# Rsrc2 Arginine/serine-rich coiled-coil protein 2 in Rattus norvegicus

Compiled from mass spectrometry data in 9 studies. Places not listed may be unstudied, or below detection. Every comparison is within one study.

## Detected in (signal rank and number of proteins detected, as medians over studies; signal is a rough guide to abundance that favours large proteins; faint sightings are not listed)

  R28 cells; rank 1300 of 4200 (1 study)
  INS-1E cells; rank 2100 of 10000 (1 study)
  heart primordium; rank 2600 of 7200 (1 study)
  primitive heart tube; rank 3000 of 7100 (1 study)
  INS-1 832/13 cells; rank 2200 of 3200 (1 study)
  cultured neuronal cells; rank 3800 of 6300 (1 study)
  spinal cord; rank 3800 of 6000 (2 studies, 3100 to 4400)
  neurointermediate lobe of pituitary; rank 4700 of 7000 (1 study)

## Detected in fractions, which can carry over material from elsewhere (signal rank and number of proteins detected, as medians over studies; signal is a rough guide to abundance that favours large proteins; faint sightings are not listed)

  INS-1E cells, nucleus; rank 580 of 9300 (1 study)
  INS-1E cells, membranes; rank 2500 of 9300 (1 study)

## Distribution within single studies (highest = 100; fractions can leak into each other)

  fractions of INS-1E cells: nucleus 100, whole 14, membranes 10

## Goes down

  3D spheroid culture vs 2D monolayer culture [primary cells from DMBA-induced mammary tumours of female Wistar rats, expanded in culture]: 1.5-fold (n=5)

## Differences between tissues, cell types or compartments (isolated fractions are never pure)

  membrane fraction vs total lysate [Rattus norvegicus INS-1E cells]: 1.7-fold lower (n=3)
  nucleus vs total lysate [Rattus norvegicus INS-1E cells]: 6.5-fold higher (n=3)